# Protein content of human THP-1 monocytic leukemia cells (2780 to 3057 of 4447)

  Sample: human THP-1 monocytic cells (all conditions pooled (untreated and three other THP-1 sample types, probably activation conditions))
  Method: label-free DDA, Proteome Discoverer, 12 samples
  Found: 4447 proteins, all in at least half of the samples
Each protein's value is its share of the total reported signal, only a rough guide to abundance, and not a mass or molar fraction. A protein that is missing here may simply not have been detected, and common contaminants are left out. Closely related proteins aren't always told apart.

2780. ADD1 (Alpha-adducin) — 15 ppm
2781. GLUL (Glutamine synthetase) — 15 ppm
2782. MSRB2 (Methionine-R-sulfoxide reductase B2, mitochondrial) — 15 ppm
2783. NUMA1 (Nuclear mitotic apparatus protein 1) — 15 ppm
2784. TERF2 (Telomeric repeat-binding factor 2) — 15 ppm
2785. SCLY (Selenocysteine lyase) — 15 ppm
2786. SIL1 (Nucleotide exchange factor SIL1) — 15 ppm
2787. RPIA (Ribose-5-phosphate isomerase) — 15 ppm
2788. DHRS7B (Dehydrogenase/reductase SDR family member 7B) — 15 ppm
2789. HDHD5 (Haloacid dehalogenase-like hydrolase domain-containing 5) — 15 ppm
2790. RRAS (Ras-related protein R-Ras) — 15 ppm
2791. DAPP1 (Dual adapter for phosphotyrosine and 3-phosphotyrosine and 3-phosphoinositide) — 15 ppm
2792. CWF19L1 (CWF19-like protein 1) — 15 ppm
2793. IMP3 (U3 small nucleolar ribonucleoprotein protein IMP3) — 15 ppm
2794. TTC9C (Tetratricopeptide repeat protein 9C) — 15 ppm
2795. CGAS (Cyclic GMP-AMP synthase) — 15 ppm
2796. ITGAV (Integrin alpha-V) — 15 ppm
2797. CSTF2T (Cleavage stimulation factor subunit 2 tau variant) — 15 ppm
2798. WASHC2A (WASH complex subunit 2A) — 15 ppm
2799. TIMM23 (Mitochondrial import inner membrane translocase subunit Tim23) — 15 ppm
2800. GTF3C5 (General transcription factor 3C polypeptide 5) — 15 ppm
2801. CRYL1 (Lambda-crystallin homolog) — 15 ppm
2802. POLE3 (DNA polymerase epsilon subunit 3) — 15 ppm
2803. NCAM2 (Neural cell adhesion molecule 2) — 15 ppm
2804. DEGS1 (Sphingolipid delta(4)-desaturase DES1) — 15 ppm
2805. TIA1 (Cytotoxic granule associated RNA binding protein TIA1) — 15 ppm
2806. EIF1AX (Eukaryotic translation initiation factor 1A, X-chromosomal) — 15 ppm
2807. NRM (Nurim) — 15 ppm
2808. SLC7A5 (Large neutral amino acids transporter small subunit 1) — 15 ppm
2809. PANK4 (4'-phosphopantetheine phosphatase) — 15 ppm
2810. DDRGK1 (DDRGK domain-containing protein 1) — 15 ppm
2811. TEX264 (Testis-expressed protein 264) — 15 ppm
2812. GOLIM4 (Golgi integral membrane protein 4) — 15 ppm
2813. LPCAT3 (Lysophospholipid acyltransferase 5) — 15 ppm
2814. B3GALT6 (Beta-1,3-galactosyltransferase 6) — 15 ppm
2815. EHHADH (Peroxisomal bifunctional enzyme) — 15 ppm
2816. ASMTL (Probable bifunctional dTTP/UTP pyrophosphatase/methyltransferase protein) — 15 ppm
2817. MRPS31 (Small ribosomal subunit protein mS31) — 15 ppm
2818. FLT3 (Receptor-type tyrosine-protein kinase FLT3) — 15 ppm
2819. MRPL27 (Large ribosomal subunit protein bL27m) — 15 ppm
2820. FCGR1A (High affinity immunoglobulin gamma Fc receptor I) — 15 ppm
2821. TRAPPC12 (Trafficking protein particle complex subunit 12) — 15 ppm
2822. CREB1 (Cyclic AMP-responsive element-binding protein 1) — 15 ppm
2823. TBRG4 (FAST kinase domain-containing protein 4) — 15 ppm
2824. SFXN4 (Sideroflexin-4) — 15 ppm
2825. STK11IP (Serine/threonine-protein kinase 11-interacting protein) — 15 ppm
2826. HIKESHI (Protein Hikeshi) — 15 ppm
2827. UBE2R2 (Ubiquitin-conjugating enzyme E2 R2) — 15 ppm
2828. DYNC1LI2 (Cytoplasmic dynein 1 light intermediate chain 2) — 15 ppm
2829. COX7A2L (Cytochrome c oxidase subunit 7A2-like, mitochondrial) — 15 ppm
2830. TIMMDC1 (Complex I assembly factor TIMMDC1, mitochondrial) — 15 ppm
2831. MAVS (Mitochondrial antiviral-signaling protein) — 15 ppm
2832. LEO1 (RNA polymerase-associated protein LEO1) — 15 ppm
2833. CLPTM1 (Putative lipid scramblase CLPTM1) — 15 ppm
2834. EMC4 (ER membrane protein complex subunit 4) — 15 ppm
2835. AAMDC (Mth938 domain-containing protein) — 15 ppm
2836. MAP4K4 (Mitogen-activated protein kinase kinase kinase kinase 4) — 15 ppm
2837. ACADSB (Short/branched chain specific acyl-CoA dehydrogenase, mitochondrial) — 15 ppm
2838. NOLC1 (Nucleolar and coiled-body phosphoprotein 1) — 15 ppm
2839. GLRX (Glutaredoxin-1) — 15 ppm
2840. TMEM30A (Cell cycle control protein 50A) — 14 ppm
2841. ARHGAP15 (Rho GTPase-activating protein 15) — 14 ppm
2842. RAB44 (Ras-related protein Rab-44) — 14 ppm
2843. C11orf68 (UPF0696 protein C11orf68) — 14 ppm
2844. CDC123 (Translation initiation factor eIF2 assembly protein) — 14 ppm
2845. RNF20 (E3 ubiquitin-protein ligase BRE1A) — 14 ppm
2846. RRM2 (Ribonucleoside-diphosphate reductase subunit M2) — 14 ppm
2847. PHAX (Phosphorylated adapter RNA export protein) — 14 ppm
2848. CHUK (Inhibitor of nuclear factor kappa-B kinase subunit alpha) — 14 ppm
2849. SEC62 (Translocation protein SEC62) — 14 ppm
2850. UXS1 (UDP-glucuronic acid decarboxylase 1) — 14 ppm
2851. IQGAP3 (Ras GTPase-activating-like protein IQGAP3) — 14 ppm
2852. SUZ12 (Polycomb protein SUZ12) — 14 ppm
2853. ARIH1 (E3 ubiquitin-protein ligase ARIH1) — 14 ppm
2854. RBM27 (RNA-binding protein 27) — 14 ppm
2855. TBC1D1 (TBC1 domain family member 1) — 14 ppm
2856. S100A9 (Protein S100-A9) — 14 ppm
2857. NOL11 (Nucleolar protein 11) — 14 ppm
2858. RCOR1 (REST corepressor 1) — 14 ppm
2859. XPO4 (Exportin-4) — 14 ppm
2860. PLSCR1 (Phospholipid scramblase 1) — 14 ppm
2861. FAM162A (Protein FAM162A) — 14 ppm
2862. GPD1L (Glycerol-3-phosphate dehydrogenase 1-like protein) — 14 ppm
2863. NUB1 (NEDD8 ultimate buster 1) — 14 ppm
2864. IQGAP2 (Ras GTPase-activating-like protein IQGAP2) — 14 ppm
2865. YIPF4 (Protein YIPF4) — 14 ppm
2866. CD14 (Monocyte differentiation antigen CD14) — 14 ppm
2867. NDUFS6 (NADH dehydrogenase [ubiquinone] iron-sulfur protein 6, mitochondrial) — 14 ppm
2868. TWF1 (Twinfilin-1) — 14 ppm
2869. EIF4E2 (Eukaryotic translation initiation factor 4E type 2) — 14 ppm
2870. SGK3 (Serine/threonine-protein kinase Sgk3) — 14 ppm
2871. TRAPPC6B (Trafficking protein particle complex subunit 6B) — 14 ppm
2872. ITPRIP (Inositol 1,4,5-trisphosphate receptor-interacting protein) — 14 ppm
2873. TOR3A (Torsin-3A) — 14 ppm
2874. MAPRE2 (Microtubule-associated protein RP/EB family member 2) — 14 ppm
2875. MBOAT7 (Membrane-bound acylglycerophosphatidylinositol O-acyltransferase MBOAT7) — 14 ppm
2876. ZNF512 (Zinc finger protein 512) — 14 ppm
2877. ZNF326 (DBIRD complex subunit ZNF326) — 14 ppm
2878. SCYL2 (SCY1-like protein 2) — 14 ppm
2879. IRF8 (Interferon regulatory factor 8) — 14 ppm
2880. SELENOF (Selenoprotein F) — 14 ppm
2881. TRIP4 (Activating signal cointegrator 1) — 14 ppm
2882. COX7C (Cytochrome c oxidase subunit 7C, mitochondrial) — 14 ppm
2883. FUCA2 (Plasma alpha-L-fucosidase) — 14 ppm
2884. CRK (Adapter molecule crk) — 14 ppm
2885. NUMB (Protein numb homolog) — 14 ppm
2886. SRC (Proto-oncogene tyrosine-protein kinase Src) — 14 ppm
2887. NDUFS4 (NADH dehydrogenase [ubiquinone] iron-sulfur protein 4, mitochondrial) — 14 ppm
2888. HAAO (3-hydroxyanthranilate 3,4-dioxygenase) — 14 ppm
2889. TERF2IP (Telomeric repeat-binding factor 2-interacting protein 1) — 14 ppm
2890. PLA2G15 (Lysosomal phospholipase A and acyltransferase) — 14 ppm
2891. MRPS15 (Small ribosomal subunit protein uS15m) — 14 ppm
2892. MEF2C (Myocyte-specific enhancer factor 2C) — 14 ppm
2893. ELP3 (Elongator complex protein 3) — 14 ppm
2894. EMG1 (Ribosomal RNA small subunit methyltransferase NEP1) — 14 ppm
2895. PRP4K (Serine/threonine-protein kinase PRP4 homolog) — 14 ppm
2896. PACC1 (Proton-activated chloride channel) — 14 ppm
2897. THOC1 (THO complex subunit 1) — 14 ppm
2898. KPNA3 (Importin subunit alpha-4) — 14 ppm
2899. TMEM63A (Mechanosensitive cation channel TMEM63A) — 14 ppm
2900. EXOC2 (Exocyst complex component 2) — 14 ppm
2901. SAMD9L (Sterile alpha motif domain-containing protein 9-like) — 14 ppm
2902. PEDS1 (Plasmanylethanolamine desaturase 1) — 14 ppm
2903. FADD (FAS-associated death domain protein) — 14 ppm
2904. MPDU1 (Mannose-P-dolichol utilization defect 1 protein) — 14 ppm
2905. WDR33 (pre-mRNA 3' end processing protein WDR33) — 13 ppm
2906. PRPSAP1 (Phosphoribosyl pyrophosphate synthase-associated protein 1) — 13 ppm
2907. PEX14 (Peroxisomal membrane protein PEX14) — 13 ppm
2908. BNIP1 (Vesicle transport protein SEC20) — 13 ppm
2909. PAK1 (Serine/threonine-protein kinase PAK 1) — 13 ppm
2910. DDX41 (Probable ATP-dependent RNA helicase DDX41) — 13 ppm
2911. OGA (Protein O-GlcNAcase) — 13 ppm
2912. NDUFB6 (NADH dehydrogenase [ubiquinone] 1 beta subcomplex subunit 6) — 13 ppm
2913. CHMP6 (Charged multivesicular body protein 6) — 13 ppm
2914. TMEM214 (Transmembrane protein 214) — 13 ppm
2915. CCNK (Cyclin-K) — 13 ppm
2916. DHX29 (ATP-dependent RNA helicase DHX29) — 13 ppm
2917. CLYBL (Citramalyl-CoA lyase, mitochondrial) — 13 ppm
2918. WDR43 (WD repeat-containing protein 43) — 13 ppm
2919. NAAA (N-acylethanolamine-hydrolyzing acid amidase) — 13 ppm
2920. EXOSC3 (Exosome complex component RRP40) — 13 ppm
2921. ADI1 (Acireductone dioxygenase) — 13 ppm
2922. ARHGEF7 (Rho guanine nucleotide exchange factor 7) — 13 ppm
2923. EXOSC1 (Exosome complex component CSL4) — 13 ppm
2924. PITPNA (Phosphatidylinositol transfer protein alpha isoform) — 13 ppm
2925. RABIF (Guanine nucleotide exchange factor MSS4) — 13 ppm
2926. MOB4 (MOB-like protein phocein) — 13 ppm
2927. PPP1R8 (Nuclear inhibitor of protein phosphatase 1) — 13 ppm
2928. DNM1 (Dynamin-1) — 13 ppm
2929. SF3B4 (Splicing factor 3B subunit 4) — 13 ppm
2930. RAB24 (Ras-related protein Rab-24) — 13 ppm
2931. PYM1 (Partner of Y14 and mago) — 13 ppm
2932. GOLM2 (Protein GOLM2) — 13 ppm
2933. SYNE3 (Nesprin-3) — 13 ppm
2934. ZNF598 (E3 ubiquitin-protein ligase ZNF598) — 13 ppm
2935. SURF6 (Surfeit locus protein 6) — 13 ppm
2936. VPS37B (Vacuolar protein sorting-associated protein 37B) — 13 ppm
2937. DOCK5 (Dedicator of cytokinesis protein 5) — 13 ppm
2938. GDAP2 (Ganglioside-induced differentiation-associated protein 2) — 13 ppm
2939. MMTAG2 (Multiple myeloma tumor-associated protein 2) — 13 ppm
2940. NFYC (Nuclear transcription factor Y subunit gamma) — 13 ppm
2941. QSOX1 (Sulfhydryl oxidase 1) — 13 ppm
2942. B4GALT3 (Beta-1,4-galactosyltransferase 3) — 13 ppm
2943. APAF1 (Apoptotic protease-activating factor 1) — 13 ppm
2944. TARS2 (Threonine--tRNA ligase, mitochondrial) — 13 ppm
2945. AKR1C2 (Aldo-keto reductase family 1 member C2) — 13 ppm
2946. VPS35L (VPS35 endosomal protein-sorting factor-like) — 13 ppm
2947. NDUFAF3 (NADH dehydrogenase [ubiquinone] 1 alpha subcomplex assembly factor 3) — 13 ppm
2948. PIGK (GPI-anchor transamidase) — 13 ppm
2949. MAIP1 (m-AAA protease-interacting protein 1, mitochondrial) — 13 ppm
2950. SYVN1 (E3 ubiquitin-protein ligase synoviolin) — 13 ppm
2951. INTS4 (Integrator complex subunit 4) — 13 ppm
2952. SMARCC2 (SWI/SNF complex subunit SMARCC2) — 13 ppm
2953. IKZF1 (DNA-binding protein Ikaros) — 13 ppm
2954. UBE2G2 (Ubiquitin-conjugating enzyme E2 G2) — 13 ppm
2955. ZBTB8OS (Protein archease) — 13 ppm
2956. DUS3L (tRNA-dihydrouridine(47) synthase [NAD(P)(+)]-like) — 13 ppm
2957. DECR2 (Peroxisomal 2,4-dienoyl-CoA reductase [(3E)-enoyl-CoA-producing]) — 13 ppm
2958. VTI1B (Vesicle transport through interaction with t-SNAREs homolog 1B) — 13 ppm
2959. DBR1 (Lariat debranching enzyme) — 13 ppm
2960. SLC25A32 (Solute carrier family 25 member 32) — 13 ppm
2961. RANBP10 (Ran-binding protein 10) — 13 ppm
2962. TP53I3 (Quinone oxidoreductase PIG3) — 13 ppm
2963. PRKACB (cAMP-dependent protein kinase catalytic subunit beta) — 13 ppm
2964. LRRC40 (Leucine-rich repeat-containing protein 40) — 13 ppm
2965. RARS2 (Probable arginine--tRNA ligase, mitochondrial) — 13 ppm
2966. NUP58 (Nucleoporin p58/p45) — 13 ppm
2967. FUCA1 (Tissue alpha-L-fucosidase) — 13 ppm
2968. HYI (Putative hydroxypyruvate isomerase) — 13 ppm
2969. EIF4EBP1 (Eukaryotic translation initiation factor 4E-binding protein 1) — 13 ppm
2970. RNASE2 (Non-secretory ribonuclease) — 12 ppm
2971. SH2B2 (SH2B adapter protein 2) — 12 ppm
2972. ACTR1B (Beta-centractin) — 12 ppm
2973. PHF6 (PHD finger protein 6) — 12 ppm
2974. PTPRK (Receptor-type tyrosine-protein phosphatase kappa) — 12 ppm
2975. TEX10 (Testis-expressed protein 10) — 12 ppm
2976. ADNP (Activity-dependent neuroprotector homeobox protein) — 12 ppm
2977. WAPL (Wings apart-like protein homolog) — 12 ppm
2978. FBXO6 (F-box only protein 6) — 12 ppm
2979. TOR1B (Torsin-1B) — 12 ppm
2980. COMMD4 (COMM domain-containing protein 4) — 12 ppm
2981. APOBEC3B (DNA dC->dU-editing enzyme APOBEC-3B) — 12 ppm
2982. ETV6 (Transcription factor ETV6) — 12 ppm
2983. UBL5 (Ubiquitin-like protein 5) — 12 ppm
2984. SEC24B (Protein transport protein Sec24B) — 12 ppm
2985. CEBPZ (CCAAT/enhancer-binding protein zeta) — 12 ppm
2986. PRPSAP2 (Phosphoribosyl pyrophosphate synthase-associated protein 2) — 12 ppm
2987. RHOT1 (Mitochondrial Rho GTPase 1) — 12 ppm
2988. SPI1 (Transcription factor PU.1) — 12 ppm
2989. SAR1B (Small COPII coat GTPase SAR1B) — 12 ppm
2990. TPK1 (Thiamine pyrophosphokinase 1) — 12 ppm
2991. TMX2 (Thioredoxin-related transmembrane protein 2) — 12 ppm
2992. PPP2R5C (Serine/threonine-protein phosphatase 2A 56 kDa regulatory subunit gamma isoform) — 12 ppm
2993. STEAP4 (Metalloreductase STEAP4) — 12 ppm, found in 11 of 12
2994. ATP1B1 (Sodium/potassium-transporting ATPase subunit beta-1) — 12 ppm
2995. SRA1 (Steroid receptor RNA activator 1) — 12 ppm
2996. BMI1 (Polycomb complex protein BMI-1) — 12 ppm
2997. TRAF3IP3 (TRAF3-interacting JNK-activating modulator) — 12 ppm
2998. RBPJ (Recombining binding protein suppressor of hairless) — 12 ppm
2999. NOP14 (Nucleolar protein 14) — 12 ppm
3000. SLC25A13 (Electrogenic aspartate/glutamate antiporter SLC25A13, mitochondrial) — 12 ppm
3001. OPA3 (Optic atrophy 3 protein) — 12 ppm
3002. MED4 (Mediator of RNA polymerase II transcription subunit 4) — 12 ppm
3003. STX5 (Syntaxin-5) — 12 ppm
3004. WDR37 (WD repeat-containing protein 37) — 12 ppm
3005. PRKAB1 (5'-AMP-activated protein kinase subunit beta-1) — 12 ppm
3006. IRF9 (Interferon regulatory factor 9) — 12 ppm
3007. RALA (Ras-related protein Ral-A) — 12 ppm
3008. CYB5A (Cytochrome b5) — 12 ppm
3009. CTDSPL2 (CTD small phosphatase-like protein 2) — 12 ppm
3010. EXOSC8 (Exosome complex component RRP43) — 12 ppm
3011. ABHD11 (sn-1-specific diacylglycerol lipase ABHD11) — 12 ppm
3012. NHERF1 (Na(+)/H(+) exchange regulatory cofactor NHE-RF1) — 12 ppm
3013. DCTN5 (Dynactin subunit 5) — 12 ppm
3014. ABCB10 (ATP-binding cassette sub-family B member 10, mitochondrial) — 12 ppm
3015. CIAO1 (Probable cytosolic iron-sulfur protein assembly protein CIAO1) — 12 ppm
3016. AGFG1 (Arf-GAP domain and FG repeat-containing protein 1) — 12 ppm
3017. TAF6 (Transcription initiation factor TFIID subunit 6) — 12 ppm, found in 11 of 12
3018. THOC5 (THO complex subunit 5) — 12 ppm
3019. MKI67 (Proliferation marker protein Ki-67) — 12 ppm
3020. SDF4 (45 kDa calcium-binding protein) — 12 ppm
3021. POU2F1 (POU domain, class 2, transcription factor 1) — 12 ppm
3022. RBBP5 (Retinoblastoma-binding protein 5) — 12 ppm
3023. PIK3C3 (Phosphatidylinositol 3-kinase catalytic subunit type 3) — 12 ppm
3024. MBLAC2 (Acyl-coenzyme A thioesterase MBLAC2) — 12 ppm
3025. RIMOC1 (RAB7A-interacting MON1-CCZ1 complex subunit 1) — 12 ppm
3026. CNOT11 (CCR4-NOT transcription complex subunit 11) — 12 ppm
3027. RRP8 (Ribosomal RNA-processing protein 8) — 12 ppm
3028. MRPS5 (Small ribosomal subunit protein uS5m) — 12 ppm
3029. DNAJC19 (Mitochondrial import inner membrane translocase subunit TIM14) — 12 ppm
3030. SLC35B2 (Adenosine 3'-phospho 5'-phosphosulfate transporter 1) — 12 ppm
3031. NOSIP (Nitric oxide synthase-interacting protein) — 12 ppm
3032. PIK3R4 (Phosphoinositide 3-kinase regulatory subunit 4) — 12 ppm
3033. F11R (Junctional adhesion molecule A) — 12 ppm
3034. NEK6 (Serine/threonine-protein kinase Nek6) — 12 ppm
3035. APOO (MICOS complex subunit MIC26) — 12 ppm
3036. COIL (Coilin) — 12 ppm
3037. XRN1 (5'-3' exoribonuclease 1) — 12 ppm
3038. MTMR6 (Phosphatidylinositol-3,5-bisphosphate 3-phosphatase MTMR6) — 12 ppm
3039. HOOK3 (Protein Hook homolog 3) — 12 ppm
3040. AUH (Methylglutaconyl-CoA hydratase, mitochondrial) — 12 ppm
3041. DHX58 (ATP-dependent RNA helicase DHX58) — 12 ppm
3042. SYNJ2BP (Synaptojanin-2-binding protein) — 12 ppm
3043. DLGAP4 (Disks large-associated protein 4) — 12 ppm
3044. UTP15 (U3 small nucleolar RNA-associated protein 15 homolog) — 12 ppm
3045. PATL1 (Protein PAT1 homolog 1) — 12 ppm
3046. TRNT1 (CCA tRNA nucleotidyltransferase 1, mitochondrial) — 12 ppm
3047. PSME3IP1 (PSME3-interacting protein) — 12 ppm
3048. TMEM87B (Transmembrane protein 87B) — 12 ppm
3049. ALDH6A1 (Methylmalonate-semialdehyde/malonate-semialdehyde dehydrogenase [acylating], mitochondrial) — 12 ppm
3050. MARVELD1 (MARVEL domain-containing protein 1) — 12 ppm
3051. FAM98A (Protein FAM98A) — 12 ppm
3052. RBM10 (RNA-binding protein 10) — 12 ppm
3053. NSFL1C (NSFL1 cofactor p47) — 12 ppm
3054. CYP2S1 (Cytochrome P450 2S1) — 12 ppm
3055. PSMF1 (Proteasome inhibitor PI31 subunit) — 11 ppm
3056. STK38L (Serine/threonine-protein kinase 38-like) — 11 ppm
3057. LEMD3 (Inner nuclear membrane protein Man1) — 11 ppm